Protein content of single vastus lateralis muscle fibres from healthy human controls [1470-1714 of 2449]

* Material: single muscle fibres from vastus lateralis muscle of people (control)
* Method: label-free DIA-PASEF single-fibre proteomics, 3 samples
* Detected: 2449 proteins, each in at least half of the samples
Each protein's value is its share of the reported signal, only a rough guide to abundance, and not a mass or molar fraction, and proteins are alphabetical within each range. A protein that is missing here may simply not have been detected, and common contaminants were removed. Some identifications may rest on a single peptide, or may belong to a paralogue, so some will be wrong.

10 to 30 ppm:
Multidrug resistance-associated protein 1 (ABCC1) [P33527]; ATP-binding cassette sub-family E member 1 (ABCE1) [P61221]; BRISC complex subunit Abraxas 2 (ABRAXAS2) [Q15018]; Apoptotic chromatin condensation inducer in the nucleus (ACIN1) [Q9UKV3]; Acyl-CoA synthetase short-chain family member 3, mitochondrial (ACSS3) [Q9H6R3]; ADAL; N(4)-(beta-N-acetylglucosaminyl)-L-asparaginase (AGA) [P20933]; Angiotensinogen (AGT) [P01019]; Aminoacyl tRNA synthase complex-interacting multifunctional protein 2 (AIMP2) [Q13155]; Retinal dehydrogenase 2 (ALDH1A2) [O94788]; AP-1 complex subunit beta-1 (AP1B1) [Q10567]; AP-2 complex subunit alpha-1 (AP2A1) [O95782].
Serum amyloid P-component (APCS) [P02743]; DNA repair nuclease/redox regulator APEX1 (APEX1) [P27695]; ADP-ribosylation factor 6 (ARF6) [P62330]; Actin-related protein 2/3 complex subunit 4 (ARPC4) [P59998]; Ecto-ADP-ribosyltransferase 3 (ART3) [Q13508]; Sodium/potassium-transporting ATPase subunit alpha-1 (ATP1A1) [P05023]; Protein ATP1B4 (ATP1B4) [Q9UN42]; ATP synthase F(0) complex subunit k, mitochondrial (ATP5MK) [Q96IX5]; V-type proton ATPase catalytic subunit A (ATP6V1A) [P38606]; Branched-chain-amino-acid aminotransferase, mitochondrial (BCAT2) [O15382]; Branched-chain alpha-ketoacid dehydrogenase kinase (BCKDK) [O14874]; Biglycan (BGN) [P21810].
Carbonyl reductase [NADPH] 3 (CBR3) [O75828]; Cell cycle and apoptosis regulator protein 2 (CCAR2) [Q8N163]; Charged multivesicular body protein 3 (CHMP3) [Q9Y3E7]; Charged multivesicular body protein 6 (CHMP6) [Q96FZ7]; Calcineurin B homologous protein 1 (CHP1) [Q99653]; Cytoskeleton-associated protein 4 (CKAP4) [Q07065]; Tetranectin (CLEC3B) [P05452]; Calponin-1 (CNN1) [P51911]; Calponin-3 (CNN3) [Q15417]; Protein canopy homolog 2 (CNPY2) [Q9Y2B0]; Cytochrome c oxidase assembly factor 6 homolog (COA6) [Q5JTJ3]; Conserved oligomeric Golgi complex subunit 5 (COG5) [Q9UP83].
Coronin-6 (CORO6) [Q6QEF8]; Oxygen-dependent coproporphyrinogen-III oxidase, mitochondrial (CPOX) [P36551]; Cleavage and polyadenylation specificity factor subunit 7 (CPSF7) [Q8N684]; Protein cereblon (CRBN) [Q96SW2]; Lambda-crystallin homolog (CRYL1) [Q9Y2S2]; Cysteine and glycine-rich protein 1 (CSRP1) [P21291]; CTP synthase 2 (CTPS2) [Q9NRF8]; Cullin-4A (CUL4A) [Q13619]; Copper homeostasis protein cutC homolog (CUTC) [Q9NTM9]; Cytochrome b5 (CYB5A) [P00167]; CYFIP-related Rac1 interactor B (CYRIB) [Q9NUQ9]; Disabled homolog 2 (DAB2) [P98082].
DDB1- and CUL4-associated factor 7 (DCAF7) [P61962]; Dolichyl-diphosphooligosaccharide--protein glycosyltransferase 48 kDa subunit (DDOST) [P39656]; Probable ATP-dependent RNA helicase DDX6 (DDX6) [P26196]; DnaJ homolog subfamily B member 1 (DNAJB1) [P25685]; DnaJ homolog subfamily B member 6 (DNAJB6) [O75190]; Dihydropyrimidinase-related protein 4 (DPYSL4) [O14531]; Dystonin (DST) [Q03001]; Cytoplasmic dynein 1 light intermediate chain 2 (DYNC1LI2) [O43237]; Nondiscriminating glutamyl-tRNA synthetase EARS2, mitochondrial (EARS2) [Q5JPH6]; 116 kDa U5 small nuclear ribonucleoprotein component (EFTUD2) [Q15029]; Eukaryotic translation initiation factor 1A, Y-chromosomal (EIF1AY) [O14602]; Eukaryotic translation initiation factor 2A (EIF2A) [Q9BY44].
Eukaryotic translation initiation factor 3 subunit D (EIF3D) [O15371]; Eukaryotic translation initiation factor 3 subunit K (EIF3K) [Q9UBQ5]; EMILIN-1 (EMILIN1) [Q9Y6C2]; Band 4.1-like protein 2 (EPB41L2) [O43491]; Epidermal growth factor receptor substrate 15 (EPS15) [P42566]; Enhancer of rudimentary homolog (ERH) [P84090]; Extended synaptotagmin-1 (ESYT1) [Q9BSJ8]; Eukaryotic peptide chain release factor subunit 1 (ETF1) [P62495]; Fibulin-1 (FBLN1) [P23142]; Fetuin-B (FETUB) [Q9UGM5]; Fasciculation and elongation protein zeta-2 (FEZ2) [Q9UHY8]; Filamin-A-interacting protein 1 (FILIP1) [Q7Z7B0].
Fructosamine-3-kinase (FN3K) [Q9H479]; Far upstream element-binding protein 1 (FUBP1) [Q96AE4]; Ras GTPase-activating protein-binding protein 2 (G3BP2) [Q9UN86]; Glycine--tRNA ligase (GARS1) [P41250]; Glutamine amidotransferase-like class 1 domain-containing protein 1 (GATD1) [Q8NB37]; Glutamate--cysteine ligase catalytic subunit (GCLC) [P48506]; Elongation factor G, mitochondrial (GFM1) [Q96RP9]; Growth hormone-inducible transmembrane protein (GHITM) [Q9H3K2]; Guanine nucleotide-binding protein G(I)/G(S)/G(T) subunit beta-1 (GNB1) [P62873]; Guanine nucleotide-binding protein G(I)/G(S)/G(T) subunit beta-2 (GNB2) [P62879]; Gephyrin (GPHN) [Q9NQX3]; Glutathione synthetase (GSS) [P48637].
Glutathione S-transferase theta-1 (GSTT1) [P30711]; H3-3B; Histidine--tRNA ligase, mitochondrial (HARS2) [P49590]; HLA class I histocompatibility antigen, B alpha chain (HLA-B) [P01889]; Heme oxygenase 2 (HMOX2) [P30519]; Heterogeneous nuclear ribonucleoprotein H (HNRNPH1) [P31943]; Heterogeneous nuclear ribonucleoprotein H2 (HNRNPH2) [P55795]; GTPase HRas (HRAS) [P01112]; Heat shock protein 105 kDa (HSPH1) [Q92598]; Serine protease HTRA2, mitochondrial (HTRA2) [O43464]; Immunoglobulin kappa variable 2-30 (IGKV2-30) [P06310]; Immunoglobulin kappa variable 3-20 (IGKV3-20) [P01619].
Immunoglobulin lambda variable 1-47 (IGLV1-47) [P01700]; Immunoglobulin lambda variable 3-25 (IGLV3-25) [P01717]; Iron-sulfur cluster assembly enzyme ISCU (ISCU) [Q9H1K1]; Isochorismatase domain-containing protein 2 (ISOC2) [Q96AB3]; BTB/POZ domain-containing protein KCTD12 (KCTD12) [Q96CX2]; Far upstream element-binding protein 2 (KHSRP) [Q92945]; Importin subunit alpha-5 (KPNA1) [P52294]; Importin subunit alpha-4 (KPNA3) [O00505]; Kinectin (KTN1) [Q86UP2]; Lysosome-associated membrane glycoprotein 1 (LAMP1) [P11279]; Plastin-2 (LCP1) [P13796]; Galectin-related protein (LGALSL) [Q3ZCW2].
Leiomodin-1 (LMOD1) [P29536]; Lanosterol synthase (LSS) [P48449]; m-AAA protease-interacting protein 1, mitochondrial (MAIP1) [Q8WWC4]; Matrin-3 (MATR3) [P43243]; Methionine aminopeptidase 2 (METAP2) [P50579]; Microfibrillar-associated protein 2 (MFAP2) [P55001]; Neprilysin (MME) [P08473]; Large ribosomal subunit protein uL1m (MRPL1) [Q9BYD6]; Large ribosomal subunit protein bL12m (MRPL12) [P52815]; Large ribosomal subunit protein mL63 (MRPL57) [Q9BQC6]; Small ribosomal subunit protein uS17m (MRPS17) [Q9Y2R5]; Small ribosomal subunit protein mS23 (MRPS23) [Q9Y3D9].
RNA-binding protein Musashi homolog 2 (MSI2) [Q96DH6]; Methionine-R-sulfoxide reductase B2, mitochondrial (MSRB2) [Q9Y3D2]; ATP synthase F(0) complex subunit a (MT-ATP6) [P00846]; NADH-ubiquinone oxidoreductase chain 2 (MT-ND2) [P03891]; Mitochondrial transcription rescue factor 1 (MTRES1) [Q9P0P8]; Metaxin-2 (MTX2) [O75431]; Unconventional myosin-Ic (MYO1C) [O00159]; N-acetylneuraminate-9-phosphate synthase (NANS) [Q9NR45]; NADH dehydrogenase [ubiquinone] 1 alpha subcomplex assembly factor 4 (NDUFAF4) [Q9P032]; Neudesin (NENF) [Q9UMX5]; Peptide-N(4)-(N-acetyl-beta-glucosaminyl)asparagine amidase (NGLY1) [Q96IV0]; Protein Niban 1 (NIBAN1) [Q9BZQ8].
Protein NipSnap homolog 3A (NIPSNAP3A) [Q9UFN0]; Nicotinamide/nicotinic acid mononucleotide adenylyltransferase 3 (NMNAT3) [Q96T66]; Probable aminopeptidase NPEPL1 (NPEPL1) [Q8NDH3]; ADP-ribose pyrophosphatase, mitochondrial (NUDT9) [Q9BW91]; tRNA N6-adenosine threonylcarbamoyltransferase, mitochondrial (OSGEPL1) [Q9H4B0]; Polyadenylate-binding protein 2 (PABPN1) [Q86U42]; Platelet-activating factor acetylhydrolase IB subunit beta (PAFAH1B1) [P43034]; Bifunctional phosphoribosylaminoimidazole carboxylase/phosphoribosylaminoimidazole succinocarboxamide synthetase (PAICS) [P22234]; Serine/threonine-protein kinase PAK 1 (PAK1) [Q13153]; Poly [ADP-ribose] polymerase 1 (PARP1) [P09874]; Poly(rC)-binding protein 2 (PCBP2) [Q15366]; Phosducin-like protein 3 (PDCL3) [Q9H2J4].
[Pyruvate dehydrogenase (acetyl-transferring)] kinase isozyme 1, mitochondrial (PDK1) [Q15118]; Phosphatidylethanolamine-binding protein 4 (PEBP4) [Q96S96]; Platelet factor 4 (PF4) [P02776]; 6-phosphogluconolactonase (PGLS) [O95336]; Phytanoyl-CoA dioxygenase, peroxisomal (PHYH) [O14832]; PITH domain-containing protein 1 (PITHD1) [Q9GZP4]; Presequence protease, mitochondrial (PITRM1) [Q5JRX3]; Protein PML (PML) [P29590]; Protein O-glucosyltransferase 3 (POGLUT3) [Q7Z4H8]; Inorganic pyrophosphatase 2, mitochondrial (PPA2) [Q9H2U2]; Protein phosphatase methylesterase 1 (PPME1) [Q9Y570]; Serine/threonine-protein phosphatase 5 (PPP5C) [P53041].
Pre-mRNA-processing factor 6 (PRPF6) [O94906]; Proteasome subunit beta type-3 (PSMB3) [P49720]; 26S proteasome non-ATPase regulatory subunit 5 (PSMD5) [Q16401]; 26S proteasome non-ATPase regulatory subunit 6 (PSMD6) [Q15008]; Proteasome activator complex subunit 2 (PSME2) [Q9UL46]; Prostaglandin reductase 3 (PTGR3) [Q8N4Q0]; Prothymosin alpha (PTMA) [P06454]; Ras-related protein Rab-12 (RAB12) [Q6IQ22]; Geranylgeranyl transferase type-2 subunit beta (RABGGTB) [P53611]; Arginine--tRNA ligase, cytoplasmic (RARS1) [P54136]; Ras-interacting protein 1 (RASIP1) [Q5U651]; Ribokinase (RBKS) [Q9H477].
Reticulocalbin-2 (RCN2) [Q14257]; Oligoribonuclease, mitochondrial (REXO2) [Q9Y3B8]; E3 ubiquitin-protein ligase RNF123 (RNF123) [Q5XPI4]; E3 ubiquitin-protein ligase RNF181 (RNF181) [Q9P0P0]; Aminopeptidase B (RNPEP) [Q9H4A4]; RNA-binding protein RO60 (RO60) [P10155]; Replication protein A 32 kDa subunit (RPA2) [P15927]; Large ribosomal subunit protein eL14 (RPL14) [P50914]; Large ribosomal subunit protein eL22 (RPL22) [P35268]; Large ribosomal subunit protein eL30 (RPL30) [P62888]; Large ribosomal subunit protein uL29 (RPL35) [P42766]; Large ribosomal subunit protein eL8 (RPL7A) [P62424].
Small ribosomal subunit protein eS10 (RPS10) [P46783]; Small ribosomal subunit protein uS7 (RPS5) [P46782]; Small ribosomal subunit protein eS6 (RPS6) [P62753]; Small ribosomal subunit protein eS8 (RPS8) [P62241]; GTP-binding protein RAD (RRAD) [P55042]; Reticulon-3 (RTN3) [O95197]; Reticulon-4 (RTN4) [Q9NQC3]; Serum amyloid A-4 protein (SAA4) [P35542]; Leukocyte elastase inhibitor (SERPINB1) [P30740]; Sestrin-1 (SESN1) [Q9Y6P5]; N-sulphoglucosamine sulphohydrolase (SGSH) [P51688]; Endophilin-B1 (SH3GLB1) [Q9Y371].
Serine hydroxymethyltransferase, cytosolic (SHMT1) [P34896]; Serine hydroxymethyltransferase, mitochondrial (SHMT2) [P34897]; S-phase kinase-associated protein 1 (SKP1) [P63208]; Monocarboxylate transporter 1 (SLC16A1) [P53985]; Mitochondrial adenyl nucleotide antiporter SLC25A24 (SLC25A24) [Q6NUK1]; ADP/ATP translocase 3 (SLC25A6) [P12236]; Proton-coupled zinc antiporter SLC30A9, mitochondrial (SLC30A9) [Q6PML9]; Gamma-synuclein (SNCG) [O76070]; Small nuclear ribonucleoprotein Sm D2 (SNRPD2) [P62316]; Extracellular superoxide dismutase [Cu-Zn] (SOD3) [P08294]; Sulfide:quinone oxidoreductase, mitochondrial (SQOR) [Q9Y6N5]; Serine/arginine-rich splicing factor 6 (SRSF6) [Q13247].
Signal transducing adapter molecule 1 (STAM) [Q92783]; Metalloreductase STEAP4 (STEAP4) [Q687X5]; Serine/threonine-protein kinase 24 (STK24) [Q9Y6E0]; Striatin (STRN) [O43815]; Syntaxin-4 (STX4) [Q12846]; Syntaxin-8 (STX8) [Q9UNK0]; Syntaxin-binding protein 3 (STXBP3) [O00186]; Synergin gamma (SYNRG) [Q9UMZ2]; Tubulin-folding cofactor B (TBCB) [Q99426]; Tubulin-specific chaperone E (TBCE) [Q15813]; Transforming growth factor-beta-induced protein ig-h3 (TGFBI) [Q15582]; Thrombospondin-4 (THBS4) [P35443].
Acyl-coenzyme A thioesterase THEM4 (THEM4) [Q5T1C6]; Thiamine-triphosphatase (THTPA) [Q9BU02]; Thy-1 membrane glycoprotein (THY1) [P04216]; Mitochondrial import inner membrane translocase subunit Tim21 (TIMM21) [Q9BVV7]; Mitochondrial import inner membrane translocase subunit Tim22 (TIMM22) [Q9Y584]; Mitochondrial import inner membrane translocase subunit TIM50 (TIMM50) [Q3ZCQ8]; Transmembrane protein 11, mitochondrial (TMEM11) [P17152]; Thymosin beta-4 (TMSB4X) [P62328]; Tropomyosin alpha-4 chain (TPM4) [P67936]; Tubulin polymerization-promoting protein (TPPP) [O94811]; Tripartite motif-containing protein 54 (TRIM54) [Q9BYV2]; Tubulin beta-2B chain (TUBB2B) [Q9BVA1].
Thymidine phosphorylase (TYMP) [P19971]; Ubiquitin-associated domain-containing protein 1 (UBAC1) [Q9BSL1]; Ubiquitin-conjugating enzyme E2 D3 (UBE2D3) [P61077]; Ubiquitin-conjugating enzyme E2 G1 (UBE2G1) [P62253]; E3 ubiquitin-protein ligase UBR3 (UBR3) [Q6ZT12]; Ubiquitin recognition factor in ER-associated degradation protein 1 (UFD1) [Q92890]; E3 UFM1-protein ligase 1 (UFL1) [O94874]; Ubiquitin-fold modifier 1 (UFM1) [P61960]; Ubiquinol-cytochrome c reductase complex assembly factor 1 (UQCC1) [Q9NVA1]; Cytochrome b-c1 complex subunit 9 (UQCR10) [Q9UDW1]; Cytochrome b-c1 complex subunit 8 (UQCRQ) [O14949]; Ubiquitin carboxyl-terminal hydrolase 47 (USP47) [Q96K76].
Intermembrane lipid transfer protein VPS13C (VPS13C) [Q709C8]; Vacuolar protein sorting-associated protein 37C (VPS37C) [A5D8V6]; Vacuolar protein sorting-associated protein 4B (VPS4B) [O75351]; Vacuolar protein sorting-associated protein 52 homolog (VPS52) [Q8N1B4]; Protein zer-1 homolog (ZER1) [Q7Z7L7].